**Gbp9 (Guanylate-binding protein 9) in Mus musculus**

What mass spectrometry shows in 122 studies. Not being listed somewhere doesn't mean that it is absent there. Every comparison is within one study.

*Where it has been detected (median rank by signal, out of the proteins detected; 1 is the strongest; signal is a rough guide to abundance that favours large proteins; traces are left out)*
  liver endothelial cells; no. 270 of 4100 (1 study)
  bEnd.3 cells; no. 320 of 5600 (1 study)
  spleen T cells; no. 430 of 3300 (1 study)
  glomerular endothelial cells; no. 510 of 4000 (1 study)
  CD4+ T cells; no. 710 of 6300 (8 studies, middle half 620 to 1800)
  Hoxb8-derived macrophages; no. 740 of 4300 (1 study)
  B cells; no. 860 of 5500 (2 studies, 580 to 1100)
  liver sinusoidal endothelial cells; no. 940 of 6500 (1 study)
  forebrain; no. 1100 of 7600 (1 study)
  T cells; no. 970 of 5100 (2 studies, 740 to 1200)
  brain endothelial cells; no. 850 of 3700 (6 studies, 210 to 1700)
  spleen; no. 1300 of 7500 (5 studies, 520 to 4100)
  splenic red pulp macrophages; no. 1200 of 6400 (1 study)
  kidney glomerulus; no. 1600 of 8800 (1 study)
  podocytes; no. 1500 of 7400 (1 study)
  glomeruli; no. 1700 of 9700 (1 study)
  Th17 cells; no. 1500 of 6000 (1 study)
  peritoneal exudate cells; no. 1300 of 4700 (1 study)
  microglia; no. 1400 of 5200 (3 studies, 1000 to 1500)
  peritoneal macrophages; no. 1600 of 6800 (1 study)
  CD8+ T cells; no. 1700 of 6800 (6 studies, 540 to 4200)
  small intestine; no. 1600 of 5200 (1 study)
  lymph node T cells; no. 1900 of 7000 (1 study)
  lung; no. 1900 of 6300 (9 studies, middle half 1600 to 2600)
  gonadal adipose tissue; no. 2000 of 6400 (1 study)
  cerebral microvessels; no. 1200 of 2300 (1 study)
  subcutaneous white adipose tissue; no. 1900 of 6100 (1 study)
  thymus; no. 2300 of 8000 (1 study)
  bone marrow-derived macrophages; no. 2100 of 6200 (4 studies, 830 to 2400)
  rectus femoris muscle; no. 1500 of 2700 (1 study)
  gonadal white adipocytes; no. 2500 of 7600 (1 study)
  preosteoclasts; no. 2200 of 5600 (1 study)
  primary myoblasts; no. 2100 of 5000 (2 studies, 1400 to 2800)
  peritoneal mast cells; no. 2100 of 4700 (1 study)
  mesangial cells; no. 1900 of 3500 (1 study)
  soleus muscle; no. 2400 of 5000 (3 studies, 1000 to 2900)
  heart; no. 2300 of 4700 (12 studies, middle half 1600 to 2800)
  liver; no. 2700 of 6000 (19 studies, middle half 2400 to 2900)
  Th2 cells; no. 2900 of 7200 (2 studies, 2200 to 3600)
  pancreatic islets; no. 3000 of 7000 (2 studies, 2200 to 3700)
  hepatocytes; no. 3100 of 7700 (2 studies, 1800 to 4400)
  blood myeloid cells; no. 2800 of 6000 (1 study)
  cardiomyocytes; no. 2800 of 5500 (1 study)
  glomerulus; no. 2800 of 5300 (2 studies, 2000 to 3600)
  right atrium; no. 2800 of 5500 (1 study)
  skin fibroblasts; no. 2800 of 5400 (1 study)
  left atrium; no. 2900 of 5500 (1 study)
  ileum; no. 3100 of 6100 (1 study)
  left ventricle; no. 2900 of 4900 (1 study)
  large intestine; no. 3600 of 7300 (1 study)
  pelvis; no. 3300 of 6100 (1 study)
  induced regulatory T cells; no. 2600 of 3800 (1 study)
  right ventricle; no. 3000 of 5000 (2 studies, 2800 to 3200)
  cortex; no. 3500 of 6700 (1 study)
  lung neutrophils; no. 2800 of 4200 (1 study)
  femur; no. 3500 of 6200 (1 study)
  bone marrow; no. 4000 of 7600 (2 studies, 3100 to 4800)
  intestine; no. 4100 of 8000 (1 study)
  kidney; no. 3800 of 6800 (5 studies, 2800 to 5100)
  adipose tissue; no. 3900 of 6500 (1 study)
  forearm bone; no. 3800 of 6400 (1 study)
  thalamus; no. 4700 of 8800 (1 study)
  thoracic aorta; no. 4500 of 7900 (1 study)
  distal colon; no. 4000 of 6000 (1 study)
  proximal colon; no. 4000 of 5900 (1 study)
  hematopoietic progenitor cells; no. 4500 of 6600 (1 study)
  stomach; no. 5000 of 7700 (3 studies, 2900 to 5200)
  brain; no. 5300 of 7600 (3 studies, 4200 to 6300)

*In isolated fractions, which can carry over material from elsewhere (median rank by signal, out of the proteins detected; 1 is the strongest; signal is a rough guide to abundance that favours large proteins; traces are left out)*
  heart left ventricle, soluble fraction; no. 920 of 5500 (1 study)
  brain microvessels, microvascular fragments; no. 1400 of 9100 (1 study)
  small intestinal epithelial cells, cytosol; no. 1400 of 4900 (1 study)
  lung, nuclear extract; no. 1700 of 7400 (1 study)
  cerebral cortex, cytosol; no. 2100 of 8200 (1 study)
  hippocampus, cytosol; no. 2200 of 7800 (1 study)

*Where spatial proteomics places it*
  cytoplasm; liver

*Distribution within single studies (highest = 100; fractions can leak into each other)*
  glomerular endothelial cells 100, mesangial cells 13
  hippocampus 100, cerebellum 93, cerebral cortex 15
  liver 100, kidney 56, brain 41
  lung 100, spleen 72, small intestine 49, subcutaneous white adipose tissue 47, down to brain 18

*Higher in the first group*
  aorta arch of adult male Ldlr-/- mice | high-fat diet vs normal chow diet | 1.6x (n=5)
  FACS-sorted blood progenitor cells from mice | GATA-2 -77 enhancer mutant vs wild type | quantified only in -77 mutant (n=3)
  bone marrow-derived macrophages differentiated in vitro with M-CSF from C57BL/6J mice | LPS (10 ng/ml, 24 h) vs untreated | 1.8x (n=4)
  distal colon of mice | treated vs untreated | 1.7x (n=8)
  immortalized adult-derived mouse microglial (IMG) cells | LPS (24 h) vs untreated, in wild type cells | 6.9x (n=3)
  kidney of mice with hepatocyte-specific Uox deletion and control mice | liver-specific Uox knockout vs control | 1.9x (n=6)
  liver of mice | CDAHFD vs regular chow | 1.5x (n=6)
  macrophages differentiated in culture from mouse Hoxb8 progenitors with M-CSF | LPS (100 ng/ml, 24 h) vs untrained | 2.4x (n=4)
  macrophages differentiated in culture from mouse Hoxb8 progenitors with M-CSF | poly(I:C) (10 µg/ml, 24 h) vs untrained | 2.5x (n=4)
  RAW264.7-Dox-Cas9 mouse macrophage cells with Cas9 induced by doxycycline | LPS vs untreated, in ROSA control knockout cells | 9.5x (n=3)
  right ventricle of adult mice | chronic hypoxia added to high-fat diet and L-NAME vs high-fat diet and L-NAME alone | 1.5x (n=5)
  spleen of C57BL/6J mice | 4 weeks vs 1 week of age | 3.8x (n=10)

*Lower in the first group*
  splenic CD23+ B cells from mice, purified and stimulated in vitro | TLR9 ligand added vs none, in wild-type B cells stimulated with anti-IgM and anti-CD40 | 1.5x (n=4)
  primary CD4+ T cells from mice transduced with an empty vector | CD3/CD28 activation for 24 h vs non-stimulated, empty vector | 1.8x (n=4)
  primary CD4+ T cells from mice transduced with an empty vector | CD3/CD28 activation for 48 h vs non-stimulated, empty vector | 2.5x (n=4)
  CD8+ T cells from wild-type mice | CD3/CD28 stimulation for 48 h vs not stimulated, Foxk1 knockout | 3.4x (n=4)
  medium conditioned for 24 h by gonadal white adipose tissue adipocytes from high-fat-diet-fed mice | medium from Atg7 knockout adipocytes vs medium from wild type adipocytes, both on high-fat diet | 2.1x (n=4)
  heart tissue of mice | heterozygous Chchd10 mutant knock-in vs wild type | 1.8x (n=4)
  NP-40 soluble fraction of left ventricles of 14-17 week old mice | Rbm20 P635L knock-in vs wild type | 1.3x (n=6)
  naive CD4+ T cells purified from spleens of mice | 24 h activation with anti-CD3/CD28 vs resting, young mice | 2.8x (n=3)

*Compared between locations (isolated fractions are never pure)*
  Mus musculus | isolated brain endothelial cells vs full brain tissue | 23x higher (n=4)
  Mus musculus | kidney vs brain | 1.3x higher (n=2)
  Mus musculus | liver vs brain | 2.4x higher (n=2)
  Mus musculus nuclear extract | lung vs liver, ZT7 | 4.1x higher (n=3)
  Mus musculus nuclear extract | lung vs liver, ZT10 | 2.2x higher (n=3)
  Mus musculus | mesangial cells vs endothelial cells | 7.5x lower (n=5)
  Mus musculus | sorted mast cells vs total peritoneal exudate cells | 2.8x lower (n=6)
  Mus musculus | podocytes vs endothelial cells | 31x lower (n=5)